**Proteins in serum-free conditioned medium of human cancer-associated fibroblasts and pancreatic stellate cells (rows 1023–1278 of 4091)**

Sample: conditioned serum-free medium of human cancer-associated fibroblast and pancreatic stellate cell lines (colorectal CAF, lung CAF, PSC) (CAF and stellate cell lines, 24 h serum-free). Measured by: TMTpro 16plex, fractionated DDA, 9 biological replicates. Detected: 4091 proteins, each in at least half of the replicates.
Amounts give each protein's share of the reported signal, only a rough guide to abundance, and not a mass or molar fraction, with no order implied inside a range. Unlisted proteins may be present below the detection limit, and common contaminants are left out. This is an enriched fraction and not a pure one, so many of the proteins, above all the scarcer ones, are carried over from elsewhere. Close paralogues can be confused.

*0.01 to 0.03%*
Acetyl-CoA acetyltransferase, cytosolic (ACAT2) [Q9BWD1]: annotated in: cytoplasm and cytosol; Actin, alpha cardiac muscle 1 (ACTC1) [P68032]: annotated in: cytoplasm and cytoskeleton; Aminoacylase-1 (ACY1) [Q03154]: annotated in: cytoplasm; Double-stranded RNA-specific adenosine deaminase (ADAR) [P55265]: annotated in: cytoplasm and nucleus; ADP-ribosylhydrolase ARH3 (ADPRS) [Q9NX46]: annotated in: nucleus and cytoplasm; Adenylosuccinate lyase (ADSL) [P30566]; Afadin (AFDN) [P55196]: annotated in: cell junction and adherens junction; Acidic leucine-rich nuclear phosphoprotein 32 family member A (ANP32A) [P39687]: annotated in: nucleus and cytoplasm; Acidic leucine-rich nuclear phosphoprotein 32 family member B (ANP32B) [Q92688]: annotated in: nucleus and cytoplasm; Annexin A4 (ANXA4) [P09525]: annotated in: zymogen granule membrane; AP-1 complex subunit beta-1 (AP1B1) [Q10567]: annotated in: Golgi and cytoplasmic vesicle; Apolipoprotein E (APOE) [P02649]: annotated in: secreted and extracellular space; Actin-related protein 2/3 complex subunit 1A (ARPC1A) [Q92747]: annotated in: cytoplasm and cytoskeleton; Large proline-rich protein BAG6 (BAG6) [P46379]: annotated in: cytoplasm and cytosol; Branched-chain-amino-acid aminotransferase, cytosolic (BCAT1) [P54687]: annotated in: cytoplasm; BRCA2 and CDKN1A-interacting protein (BCCIP) [Q9P287]: annotated in: nucleus and cytoplasm; 3'(2'),5'-bisphosphate nucleotidase 1 (BPNT1) [O95861]; BRO1 domain-containing protein BROX (BROX) [Q5VW32]: annotated in: nucleus; Calcium-binding protein 39 (CAB39) [Q9Y376]: annotated in: cytoplasm; Cystathionine beta-synthase-like protein (CBS) [P0DN79]; Chromodomain-helicase-DNA-binding protein 4 (CHD4) [Q14839]: annotated in: nucleus and cytoplasm.
Calsyntenin-3 (CLSTN3) [Q9BQT9]: annotated in: postsynaptic cell membrane and endoplasmic reticulum; Procollagen galactosyltransferase 1 (COLGALT1) [Q8NBJ5]: annotated in: endoplasmic reticulum; Coatomer subunit epsilon (COPE) [O14579]: annotated in: cytoplasm and Golgi; Coronin-1A (CORO1A) [P31146]: annotated in: cytoplasm and cytoskeleton; Cytochrome c oxidase subunit 5B, mitochondrial (COX5B) [P10606]: annotated in: mitochondrion; Cleavage and polyadenylation specificity factor subunit 6 (CPSF6) [Q16630]: annotated in: nucleus and nucleoplasm; Probable serine carboxypeptidase CPVL (CPVL) [Q9H3G5]; Crk-like protein (CRKL) [P46109]; Macrophage colony-stimulating factor 1 (CSF1) [P09603]: annotated in: cell membrane and secreted; Cystatin-M (CST6) [Q15828]: annotated in: secreted; Cystatin-B (CSTB) [P04080]: annotated in: cytoplasm and nucleus; Collagen triple helix repeat-containing protein 1 (CTHRC1) [Q96CG8]: annotated in: secreted and extracellular space; CTP synthase 1 (CTPS1) [P17812]: annotated in: cytoplasm and cytosol; Lysosomal protective protein (CTSA) [P10619]: annotated in: lysosome; Cullin-2 (CUL2) [Q13617]: annotated in: nucleus; Cullin-3 (CUL3) [Q13618]: annotated in: nucleus and Golgi; Protein CutA (CUTA) [O60888]; CYFIP-related Rac1 interactor B (CYRIB) [Q9NUQ9]: annotated in: membrane and mitochondrion; CXXC motif containing zinc binding protein (CZIB) [Q9NWV4]; Probable ATP-dependent RNA helicase DDX23 (DDX23) [Q9BUQ8]: annotated in: nucleus and chromosome; Density-regulated protein (DENR) [O43583]: annotated in: cytoplasm.
Exosome complex exonuclease RRP44 (DIS3) [Q9Y2L1]: annotated in: cytoplasm and nucleus; DnaJ homolog subfamily A member 1 (DNAJA1) [P31689]: annotated in: membrane and cytoplasm; DnaJ homolog subfamily A member 2 (DNAJA2) [O60884]: annotated in: membrane; DnaJ homolog subfamily B member 1 (DNAJB1) [P25685]: annotated in: cytoplasm and nucleus; DnaJ homolog subfamily B member 11 (DNAJB11) [Q9UBS4]: annotated in: endoplasmic reticulum; DnaJ homolog subfamily C member 3 (DNAJC3) [Q13217]: annotated in: endoplasmic reticulum; DnaJ homolog subfamily C member 7 (DNAJC7) [Q99615]: annotated in: cytoplasm and nucleus; DnaJ homolog subfamily C member 9 (DNAJC9) [Q8WXX5]: annotated in: nucleus and cytoplasm; Dipeptidyl peptidase 2 (DPP7) [Q9UHL4]: annotated in: lysosome and cytoplasmic vesicle; Developmentally-regulated GTP-binding protein 1 (DRG1) [Q9Y295]: annotated in: nucleus and cytoplasm; Dystonin (DST) [Q03001]: annotated in: cytoplasm and cytoskeleton; Deoxyuridine 5'-triphosphate nucleotidohydrolase, mitochondrial (DUT) [P33316]: annotated in: nucleus and mitochondrion; Probable rRNA-processing protein EBP2 (EBNA1BP2) [Q99848]: annotated in: nucleus and nucleolus; Enoyl-CoA hydratase, mitochondrial (ECHS1) [P30084]: annotated in: mitochondrion; Elongation factor 1-alpha 1 (EEF1A1) [P68104]: annotated in: cytoplasm and nucleus; Eukaryotic translation initiation factor 3 subunit F (EIF3F) [O00303]: annotated in: cytoplasm; Eukaryotic initiation factor 4A-II (EIF4A2) [Q14240]; Eukaryotic initiation factor 4A-III (EIF4A3) [P38919]: annotated in: nucleus and cytoplasm; Eukaryotic translation initiation factor 4 gamma 2 (EIF4G2) [P78344]; Eukaryotic translation initiation factor 6 (EIF6) [P56537]: annotated in: cytoplasm and nucleus; Echinoderm microtubule-associated protein-like 2 (EML2) [O95834]: annotated in: cytoplasm and cytoskeleton.
(Bos taurus) similar to Pregnancy zone protein, partial (ENSEMBL:ENSBTAP00000037665); Epithelial cell adhesion molecule (EPCAM) [P16422]: annotated in: lateral cell membrane and cell junction; Epidermal growth factor receptor substrate 15 (EPS15) [P42566]: annotated in: cytoplasm and cell membrane; Epidermal growth factor receptor substrate 15-like 1 (EPS15L1) [Q9UBC2]: annotated in: cell membrane and nucleus; Endoplasmic reticulum resident protein 44 (ERP44) [Q9BS26]: annotated in: endoplasmic reticulum; Electron transfer flavoprotein subunit beta (ETFB) [P38117]: annotated in: mitochondrion; Coagulation factor X (F10) [P00742]: annotated in: secreted; Fatty acid-binding protein 5 (FABP5) [Q01469]: annotated in: cytoplasm and nucleus; FAS-associated factor 1 (FAF1) [Q9UNN5]: annotated in: nucleus; Phenylalanine--tRNA ligase alpha subunit (FARSA) [Q9Y285]: annotated in: cytoplasm; Four and a half LIM domains protein 1 (FHL1) [Q13642]: annotated in: cytoplasm and nucleus; Gem-associated protein 5 (GEMIN5) [Q8TEQ6]: annotated in: nucleus and nucleoplasm; COP9 signalosome complex subunit 1 (GPS1) [Q13098]: annotated in: cytoplasm and nucleus; Growth factor receptor-bound protein 2 (GRB2) [P62993]: annotated in: nucleus and cytoplasm; GrpE protein homolog 1, mitochondrial (GRPEL1) [Q9HAV7]: annotated in: mitochondrion; Eukaryotic peptide chain release factor GTP-binding subunit ERF3A (GSPT1) [P15170]; Glutathione S-transferase Mu 3 (GSTM3) [P21266]: annotated in: cytoplasm; Glycogenin-1 (GYG1) [P46976]: annotated in: cytoplasm and nucleus; Heme-binding protein 1 (HEBP1) [Q9NRV9]: annotated in: cytoplasm; Hepatocyte growth factor-regulated tyrosine kinase substrate (HGS) [O14964]: annotated in: cytoplasm and early endosome membrane; HLA class I histocompatibility antigen, A alpha chain (HLA-A) [P04439]: annotated in: cell membrane and endoplasmic reticulum.
High mobility group protein HMGI-C (HMGA2) [P52926]: annotated in: nucleus; High mobility group protein B3 (HMGB3) [O15347]: annotated in: nucleus and chromosome; Hydroxymethylglutaryl-CoA synthase, cytoplasmic (HMGCS1) [Q01581]: annotated in: cytoplasm; Heterogeneous nuclear ribonucleoprotein A0 (HNRNPA0) [Q13151]: annotated in: nucleus; Hippocalcin-like protein 1 (HPCAL1) [P37235]: annotated in: membrane; Heat shock 70 kDa protein 13 (HSPA13) [P48723]: annotated in: microsome and endoplasmic reticulum; Isoleucine--tRNA ligase, mitochondrial (IARS2) [Q9NSE4]: annotated in: mitochondrion; Intercellular adhesion molecule 1 (ICAM1) [P05362]: annotated in: membrane; Insulin-like growth factor 2 mRNA-binding protein 3 (IGF2BP3) [O00425]: annotated in: nucleus and cytoplasm; Protein Red (IK) [Q13123]: annotated in: nucleus and nucleoplasm; Inositol monophosphatase 1 (IMPA1) [P29218]: annotated in: cytoplasm; Isochorismatase domain-containing protein 1 (ISOC1) [Q96CN7]; Inositol-3-phosphate synthase 1 (ISYNA1) [Q9NPH2]: annotated in: cytoplasm; Integrin alpha-3 (ITGA3) [P26006]: annotated in: cell membrane and cell projection; Integrin alpha-V (ITGAV) [P06756]: annotated in: cell membrane and cell junction; Integral membrane protein 2B (ITM2B) [Q9Y287]: annotated in: Golgi and cell membrane; Kynureninase (KYNU) [Q16719]: annotated in: cytoplasm and cytosol; Neural cell adhesion molecule L1 (L1CAM) [P32004]: annotated in: cell membrane and cell projection; Endoribonuclease LACTB2 (LACTB2) [Q53H82]: annotated in: mitochondrion; Ladinin-1 (LAD1) [O00515]: annotated in: secreted and extracellular space; Lysosome-associated membrane glycoprotein 1 (LAMP1) [P11279]: annotated in: lysosome and endosome membrane.
Vesicular integral-membrane protein VIP36 (LMAN2) [Q12907]: annotated in: endoplasmic reticulum and Golgi; Lipoma-preferred partner (LPP) [Q93052]: annotated in: nucleus and cytoplasm; Leucine-rich repeat-containing protein 47 (LRRC47) [Q8N1G4]; Leucine-rich repeat-containing protein 59 (LRRC59) [Q96AG4]: annotated in: microsome membrane and endoplasmic reticulum; Putative RNA-binding protein Luc7-like 2 (LUC7L2) [Q9Y383]: annotated in: nucleus and nucleoplasm; Melanoma-associated antigen D2 (MAGED2) [Q9UNF1]; Mesencephalic astrocyte-derived neurotrophic factor (MANF) [P55145]: annotated in: secreted and endoplasmic reticulum; Mitogen-activated protein kinase 1 (MAPK1) [P28482]: annotated in: cytoplasm and cytoskeleton; MARCKS-related protein (MARCKSL1) [P49006]: annotated in: cytoplasm and cytoskeleton; Methionine aminopeptidase 2 (METAP2) [P50579]: annotated in: cytoplasm; Alpha-1,3-mannosyl-glycoprotein 2-beta-N-acetylglucosaminyltransferase (MGAT1) [P26572]: annotated in: Golgi and cytoplasm; Multiple inositol polyphosphate phosphatase 1 (MINPP1) [Q9UNW1]: annotated in: endoplasmic reticulum and secreted; Mesothelin (MSLN) [Q13421]: annotated in: cell membrane and Golgi; Mucin-5AC (MUC5AC) [P98088]: annotated in: secreted; Unconventional myosin-Ic (MYO1C) [O00159]: annotated in: cytoplasm and nucleus; NAD(P)H-hydrate epimerase (NAXE) [Q8NCW5]: annotated in: mitochondrion and secreted; Neuroblastoma suppressor of tumorigenicity 1 (NBL1) [P41271]: annotated in: secreted; Nuclear cap-binding protein subunit 1 (NCBP1) [Q09161]: annotated in: nucleus and cytoplasm; Nexilin (NEXN) [Q0ZGT2]: annotated in: cytoplasm and cytoskeleton; Glycylpeptide N-tetradecanoyltransferase 1 (NMT1) [P30419]: annotated in: cytoplasm and cytosol; Nucleolar protein 56 (NOP56) [O00567]: annotated in: nucleus and nucleolus.
Nuclear protein localization protein 4 homolog (NPLOC4) [Q8TAT6]: annotated in: cytoplasm and cytosol; Vesicle-fusing ATPase (NSF) [P46459]: annotated in: cytoplasm; Cleavage and polyadenylation specificity factor subunit 5 (NUDT21) [O43809]: annotated in: nucleus and cytoplasm; FMR1-interacting protein NUFIP2 (NUFIP2) [Q7Z417]: annotated in: nucleus and cytoplasm; Nuclear pore complex protein Nup153 (NUP153) [P49790]: annotated in: nucleus and nuclear pore complex; Nuclear pore complex protein Nup93 (NUP93) [Q8N1F7]: annotated in: nucleus and nuclear pore complex; Protein OS-9 (OS9) [Q13438]: annotated in: endoplasmic reticulum; Oxysterol-binding protein 1 (OSBP) [P22059]: annotated in: cytoplasm and cytosol; Polyadenylate-binding protein 2 (PABPN1) [Q86U42]: annotated in: nucleus and cytoplasm; Protein mono-ADP-ribosyltransferase PARP4 (PARP4) [Q9UKK3]: annotated in: cytoplasm and nucleus; PRKC apoptosis WT1 regulator protein (PAWR) [Q96IZ0]: annotated in: cytoplasm and nucleus; Poly(rC)-binding protein 1 (PCBP1) [Q15365]: annotated in: nucleus and cytoplasm; Procollagen C-endopeptidase enhancer 2 (PCOLCE2) [Q9UKZ9]: annotated in: secreted; Prefoldin subunit 1 (PFDN1) [O60925]; Prefoldin subunit 4 (PFDN4) [Q9NQP4]: annotated in: nucleus and cytoplasm; Prefoldin subunit 5 (PFDN5) [Q99471]: annotated in: nucleus and cytoplasm; Profilin-2 (PFN2) [P35080]: annotated in: cytoplasm and cytoskeleton; Phosphoacetylglucosamine mutase (PGM3) [O95394]; Glycerol-3-phosphate phosphatase (PGP) [A6NDG6]; 14 kDa phosphohistidine phosphatase (PHPT1) [Q9NRX4]: annotated in: cytoplasm; Phosphatidylinositol transfer protein beta isoform (PITPNB) [P48739]: annotated in: Golgi and endoplasmic reticulum.
Putative phospholipase B-like 2 (PLBD2) [Q8NHP8]: annotated in: lysosome; 1-phosphatidylinositol 4,5-bisphosphate phosphodiesterase beta-3 (PLCB3) [Q01970]: annotated in: cytoplasm and membrane; Plexin-A1 (PLXNA1) [Q9UIW2]: annotated in: cell membrane; Polyribonucleotide nucleotidyltransferase 1, mitochondrial (PNPT1) [Q8TCS8]: annotated in: cytoplasm and mitochondrion; Peptidyl-prolyl cis-trans isomerase H (PPIH) [O43447]: annotated in: nucleus and cytoplasm; Peptidyl-prolyl cis-trans isomerase-like 1 (PPIL1) [Q9Y3C6]: annotated in: nucleus; Protein phosphatase methylesterase 1 (PPME1) [Q9Y570]; Serine/threonine-protein phosphatase 2A 55 kDa regulatory subunit B alpha isoform (PPP2R2A) [P63151]; Serine/threonine-protein phosphatase 2A 56 kDa regulatory subunit delta isoform (PPP2R5D) [Q14738]: annotated in: cytoplasm and nucleus; Palmitoyl-protein thioesterase 1 (PPT1) [P50897]: annotated in: lysosome and secreted; Lysosomal Pro-X carboxypeptidase (PRCP) [P42785]: annotated in: lysosome; cAMP-dependent protein kinase type I-alpha regulatory subunit (PRKAR1A) [P10644]: annotated in: cell membrane; Protein arginine N-methyltransferase 5 (PRMT5) [O14744]: annotated in: cytoplasm and nucleus; Major prion protein (PRNP) [P04156]: annotated in: cell membrane and Golgi; Vitamin K-dependent protein S (PROS1) [P07225]: annotated in: secreted; Serine/threonine-protein kinase PRP4 homolog (PRP4K) [Q13523]: annotated in: nucleus and chromosome; U4/U6 small nuclear ribonucleoprotein Prp4 (PRPF4) [O43172]: annotated in: nucleus; Pre-mRNA-processing factor 40 homolog A (PRPF40A) [O75400]: annotated in: nucleus; Protein PRRC2A (PRRC2A) [P48634]: annotated in: cytoplasm and nucleus; Proteasome subunit beta type-9 (PSMB9) [P28065]: annotated in: cytoplasm and nucleus; 26S proteasome non-ATPase regulatory subunit 10 (PSMD10) [O75832]: annotated in: cytoplasm and nucleus.
Paraspeckle component 1 (PSPC1) [Q8WXF1]: annotated in: nucleus and nucleolus; Prostaglandin F2 receptor negative regulator (PTGFRN) [Q9P2B2]: annotated in: endoplasmic reticulum and Golgi; Pleiotrophin (PTN) [P21246]: annotated in: secreted; Pseudouridylate synthase 7 homolog (PUS7) [Q96PZ0]: annotated in: nucleus; Poliovirus receptor (PVR) [P15151]: annotated in: cell membrane and secreted; Partner of Y14 and mago (PYM1) [Q9BRP8]: annotated in: cytoplasm and nucleus; (Bos taurus) IGHM protein (Q1RMK2); Sulfhydryl oxidase 2 (QSOX2) [Q6ZRP7]: annotated in: membrane and secreted; Ras-related protein Rab-1A (RAB1A) [P62820]: annotated in: Golgi and endoplasmic reticulum; DNA repair protein RAD50 (RAD50) [Q92878]: annotated in: nucleus and chromosome; GTP-binding nuclear protein Ran (RAN) [P62826]: annotated in: nucleus and cytoplasm; RNA-binding protein 12 (RBM12) [Q9NTZ6]: annotated in: nucleus; RNA-binding protein 14 (RBM14) [Q96PK6]: annotated in: nucleus and nucleolus; RNA-binding protein 3 (RBM3) [P98179]: annotated in: nucleus and cytoplasm; RNA-binding protein 8A (RBM8A) [Q9Y5S9]: annotated in: nucleus and cytoplasm; Regulator of chromosome condensation (RCC1) [P18754]: annotated in: nucleus and chromosome; Oligoribonuclease, mitochondrial (REXO2) [Q9Y3B8]: annotated in: mitochondrion and cytoplasm; Large ribosomal subunit protein uL15 (RPL27A) [P46776]: annotated in: cytoplasm; Large ribosomal subunit protein uL29 (RPL35) [P42766]: annotated in: cytoplasm; Small ribosomal subunit protein eS12 (RPS12) [P25398]: annotated in: cytoplasm and nucleus; Small ribosomal subunit protein uS15 (RPS13) [P62277]: annotated in: cytoplasm and nucleus.
Small ribosomal subunit protein eS17 (RPS17) [P08708]: annotated in: cytoplasm and nucleus; Small ribosomal subunit protein uS7 (RPS5) [P46782]: annotated in: cytoplasm and nucleus; Ras suppressor protein 1 (RSU1) [Q15404]; Reticulon-4 (RTN4) [Q9NQC3]: annotated in: endoplasmic reticulum and cell membrane; Ribosome maturation protein SBDS (SBDS) [Q9Y3A5]: annotated in: cytoplasm and nucleus; Sec1 family domain-containing protein 1 (SCFD1) [Q8WVM8]: annotated in: cytoplasm and endoplasmic reticulum; Protein transport protein Sec16A (SEC16A) [O15027]: annotated in: endoplasmic reticulum and Golgi; Semaphorin-4B (SEMA4B) [Q9NPR2]: annotated in: membrane; Septin-11 (SEPTIN11) [Q9NVA2]: annotated in: cytoplasm and cytoskeleton; Serpin B7 (SERPINB7) [O75635]: annotated in: cytoplasm; Plasma protease C1 inhibitor (SERPING1) [P05155]: annotated in: secreted; N-sulphoglucosamine sulphohydrolase (SGSH) [P51688]: annotated in: lysosome; Small glutamine-rich tetratricopeptide repeat-containing protein alpha (SGTA) [O43765]: annotated in: cytoplasm and nucleus; SH3 domain-containing kinase-binding protein 1 (SH3KBP1) [Q96B97]: annotated in: cytoplasm and cytoskeleton; S-phase kinase-associated protein 1 (SKP1) [P63208]; Neutral amino acid transporter B(0) (SLC1A5) [Q15758]: annotated in: cell membrane and melanosome; SWI/SNF-related matrix-associated actin-dependent regulator of chromatin subfamily A member 5 (SMARCA5) [O60264]: annotated in: nucleus and chromosome; SWI/SNF complex subunit SMARCC2 (SMARCC2) [Q8TAQ2]: annotated in: nucleus; SPARC-related modular calcium-binding protein 1 (SMOC1) [Q9H4F8]: annotated in: secreted and extracellular space; U2 small nuclear ribonucleoprotein A' (SNRPA1) [P09661]: annotated in: nucleus; Small nuclear ribonucleoprotein-associated proteins B and B' (SNRPB) [P14678]: annotated in: cytoplasm and cytosol.
Small nuclear ribonucleoprotein Sm D3 (SNRPD3) [P62318]: annotated in: cytoplasm and cytosol; Sorcin (SRI) [P30626]: annotated in: cytoplasm and sarcoplasmic reticulum membrane; Spermidine synthase (SRM) [P19623]; Signal recognition particle subunit SRP68 (SRP68) [Q9UHB9]: annotated in: cytoplasm and nucleus; Signal recognition particle subunit SRP72 (SRP72) [O76094]: annotated in: cytoplasm and endoplasmic reticulum; Serine/arginine-rich splicing factor 9 (SRSF9) [Q13242]: annotated in: nucleus; Double-stranded RNA-binding protein Staufen homolog 1 (STAU1) [O95793]: annotated in: cytoplasm and rough endoplasmic reticulum; Stomatin (STOM) [P27105]: annotated in: cell membrane and cytoplasm; Extracellular sulfatase Sulf-2 (SULF2) [Q8IWU5]: annotated in: endoplasmic reticulum and Golgi; Small ubiquitin-related modifier 2 (SUMO2) [P61956]: annotated in: nucleus and pml body; Switch-associated protein 70 (SWAP70) [Q9UH65]: annotated in: cytoplasm and cell membrane; SUZ RNA-binding domain-containing (SZRD1) [Q7Z422]; Tubulin-folding cofactor B (TBCB) [Q99426]: annotated in: cytoplasm and cytoskeleton; Transcription elongation factor A protein 1 (TCEA1) [P23193]: annotated in: nucleus; Transcription elongation regulator 1 (TCERG1) [O14776]: annotated in: nucleus; Transportin-1 (TNPO1) [Q92973]: annotated in: cytoplasm and nucleus; Tripeptidyl-peptidase 1 (TPP1) [O14773]: annotated in: lysosome and melanosome; Tripartite motif-containing protein 29 (TRIM29) [Q14134]: annotated in: cytoplasm and lysosome; Tumor susceptibility gene 101 protein (TSG101) [Q99816]: annotated in: cytoplasm and early endosome membrane; Tubulin--tyrosine ligase-like protein 12 (TTLL12) [Q14166]: annotated in: cytoplasm and midbody; Tubulin beta-6 chain (TUBB6) [Q9BUF5]: annotated in: cytoplasm and cytoskeleton.
Elongation factor Tu, mitochondrial (TUFM) [P49411]: annotated in: mitochondrion; Twinfilin-1 (TWF1) [Q12792]: annotated in: cytoplasm and cytoskeleton; Twinfilin-2 (TWF2) [Q6IBS0]: annotated in: cytoplasm and cytoskeleton; Thioredoxin domain-containing protein 17 (TXNDC17) [Q9BRA2]: annotated in: cytoplasm; U2 snRNP-associated SURP motif-containing protein (U2SURP) [O15042]: annotated in: nucleus; Ubiquitin-like modifier-activating enzyme 6 (UBA6) [A0AVT1]; Ubiquitin-conjugating enzyme E2 K (UBE2K) [P61086]: annotated in: cytoplasm; NEDD8-conjugating enzyme Ubc12 (UBE2M) [P61081]; Ubiquitin-conjugating enzyme E2 N (UBE2N) [P61088]: annotated in: nucleus and cytoplasm; Nucleolar transcription factor 1 (UBTF) [P17480]: annotated in: nucleus and nucleolus; Ubiquitin recognition factor in ER-associated degradation protein 1 (UFD1) [Q92890]: annotated in: nucleus and cytoplasm; UL16-binding protein 2 (ULBP2) [Q9BZM5]: annotated in: cell membrane and endoplasmic reticulum; Ubiquitin carboxyl-terminal hydrolase 10 (USP10) [Q14694]: annotated in: cytoplasm and nucleus; Ubiquitin carboxyl-terminal hydrolase 9X (USP9X) [Q93008]: annotated in: cytoplasm and cytosol; U3 small nucleolar RNA-associated protein 14 homolog A (UTP14A) [Q9BVJ6]: annotated in: nucleus and nucleolus; Prefoldin subunit 3 (VBP1) [P61758]: annotated in: cytoplasm and nucleus; Vacuolar protein sorting-associated protein 26A (VPS26A) [O75436]: annotated in: cytoplasm and endosome membrane; Actin-binding protein WASF2 (WASF2) [Q9Y6W5]: annotated in: cytoplasm and cytoskeleton; 5'-3' exoribonuclease 2 (XRN2) [Q9H0D6]: annotated in: nucleus and nucleolus; Y-box-binding protein 3 (YBX3) [P16989]: annotated in: cytoplasm and nucleus; YLP motif-containing protein 1 (YLPM1) [P49750]: annotated in: nucleus.
Zinc finger CCCH domain-containing protein 4 (ZC3H4) [Q9UPT8]: annotated in: chromosome; Zinc finger CCCH-type antiviral protein 1 (ZC3HAV1) [Q7Z2W4]: annotated in: cytoplasm and nucleus; Zinc finger protein 185 (ZNF185) [O15231]: annotated in: cytoplasm and cytoskeleton; Zinc finger Ran-binding domain-containing protein 2 (ZRANB2) [O95218]: annotated in: nucleus.